**TG O-20:0_18:1_18:1**

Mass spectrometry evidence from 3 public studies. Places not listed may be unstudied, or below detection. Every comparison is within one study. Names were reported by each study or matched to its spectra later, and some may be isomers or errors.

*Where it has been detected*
- MIA PaCa-2 cells (Homo sapiens) | 1 study
- adrenal gland (Mus musculus) | 1 study
- brown adipose tissue (Mus musculus) | 1 study
- small intestine (Mus musculus) | 1 study
- liver (Mus musculus) | 1 study

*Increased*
- liver of chow-fed mice; hepatocyte-specific Fitm2 knockout vs floxed control: 1.8-fold (n=5)